**ENT3 Epsin-3, Saccharomyces cerevisiae**

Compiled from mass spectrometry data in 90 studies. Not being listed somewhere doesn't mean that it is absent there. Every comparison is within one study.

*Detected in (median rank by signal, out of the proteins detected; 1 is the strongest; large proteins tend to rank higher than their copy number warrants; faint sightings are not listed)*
* colonies	no. 630 of 2500 (1 study)
* cultured cells	no. 880 of 3000 (80 studies, middle half 740 to 990)
* meiotic cells	no. 1300 of 2600 (1 study)

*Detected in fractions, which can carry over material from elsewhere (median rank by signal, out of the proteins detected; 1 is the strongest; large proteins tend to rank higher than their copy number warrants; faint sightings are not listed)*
* cultured cells, soluble fraction	no. 680 of 2700 (2 studies, 590 to 770)
* cultured cells, crude membranes	no. 820 of 3500 (1 study)
* cultured cells, nucleus	no. 890 of 3300 (1 study)

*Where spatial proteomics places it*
* endosome (UniProt gives cytoplasm and Golgi)	yeast cells

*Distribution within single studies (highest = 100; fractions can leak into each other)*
* fractions of cultured cells: whole 100, crude membranes 63, carbonate-washed membranes 29, ER membranes, Rtn1 immunoisolation 22
* fractions of cultured cells: 30 kDa filter retentate 100, 50 kDa filter retentate 83, 100 kDa filter retentate 39

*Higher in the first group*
* BY4741 yeast cells; NatB catalytic subunit (naa20) knockout vs wild type, both in synthetic complete medium at 30 °C: 2.8-fold (n=4)
* chromatin fraction of alpha-factor G1-arrested Saccharomyces cerevisiae cells; Zeocin vs untreated, in wild-type cells: 1.4-fold (n=3)
* Saccharomyces cerevisiae cells; 42 °C for 60 min vs 25 °C, Hsf1-depleted Msn2/4-deleted cells: 7.4-fold (n=3)
* Saccharomyces cerevisiae cells; 37 °C for 60 min vs 25 °C, Hsf1-depleted Msn2/4-deleted cells: 5.5-fold (n=3)
* Saccharomyces cerevisiae cells; Hsf1 depletion with Msn2/Msn4 deletion vs wild type, at 37 °C for 60 min: 7.8-fold (n=3)
* Saccharomyces cerevisiae anchor-away strain cells; 42 °C for 30 min vs 25 °C, Hsf1-depleted Msn2/4-deleted cells: 3.1-fold (n=3)
* Saccharomyces cerevisiae anchor-away strain cells; Hsf1 depletion with Msn2/Msn4 deletion vs control strain, at 42 °C for 30 min: 2-fold (n=3)
* clarified lysate of Saccharomyces cerevisiae BY4742 cells from log-phase culture; desiccated and rehydrated soluble fraction vs total lysate: 1.5-fold (n=3)

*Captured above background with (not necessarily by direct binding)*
* TAP-tag purifications from Saccharomyces cerevisiae cells vs total protein extract of Saccharomyces cerevisiae cells; Lsm1-TAP pull-down vs total extract: 5.4-fold (n=3)
* streptavidin pull-downs from Saccharomyces cerevisiae cells overexpressing Pex3 under the TEF1 promoter, grown in YPAD with biotin; Pex3-TurboID pull-down vs control without TurboID, both with 100 µM biotin for 3 h: quantified only in Pex3-TurboID (n=3)

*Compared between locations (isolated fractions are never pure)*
* Saccharomyces cerevisiae cells expressing Elo3 bait grown in SCD complete medium; Elo3-isolated ER membranes vs whole cell lysate: 3.3-fold lower (n=3)
* Saccharomyces cerevisiae cells expressing Rtn1 bait grown in SCD complete medium; Rtn1-isolated ER membranes vs whole cell lysate: 2.7-fold lower (n=3)

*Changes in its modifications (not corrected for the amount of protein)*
* S11 phosphorylation (P47160): Saccharomyces cerevisiae wild-type cells grown in synthetic dextrose complete medium; nitrogen starvation vs exponential growth, wild type: 4.3-fold lower (n=6)
* S176 phosphorylation (P47160): Saccharomyces cerevisiae BY4741 cells; starvation vs exponential growth: 6.8-fold higher (n=2)
* S180 phosphorylation (P47160): Saccharomyces cerevisiae wild-type cells grown in synthetic dextrose complete medium; nitrogen starvation vs exponential growth, wild type: 2.2-fold lower (n=6)
* S2 phosphorylation (P47160): Saccharomyces cerevisiae wild-type cells grown in synthetic dextrose complete medium; nitrogen starvation vs exponential growth, wild type: 3.6-fold lower (n=6)
* S227 phosphorylation (P47160): Saccharomyces cerevisiae wild-type cells grown in synthetic dextrose complete medium; nitrogen starvation vs exponential growth, wild type: 1.7-fold higher (n=6)
* S407 phosphorylation (P47160): Saccharomyces cerevisiae BY4741 cells; starvation vs exponential growth: 2-fold lower (n=2)
* T226 phosphorylation (P47160): W303 Saccharomyces cerevisiae cells synchronized in G1 with alpha factor and released; nocodazole mitotic arrest (90 min) vs early S-phase (30 min) after release from G1: 1.8-fold lower (n=3)
* T228 phosphorylation (P47160): W303 Saccharomyces cerevisiae cells synchronized in G1 with alpha factor and released; nocodazole mitotic arrest (90 min) vs early S-phase (30 min) after release from G1: 1.9-fold lower (n=3)
* T228 phosphorylation (P47160): Saccharomyces cerevisiae wild-type cells grown in synthetic dextrose complete medium; nitrogen starvation vs exponential growth, wild type: 2.1-fold lower (n=6)
* T320 phosphorylation (P47160): Saccharomyces cerevisiae cells grown in synthetic dextrose complete medium; rapamycin for 1 h vs untreated, in npr1 deletion cells: 1.6-fold higher (n=3)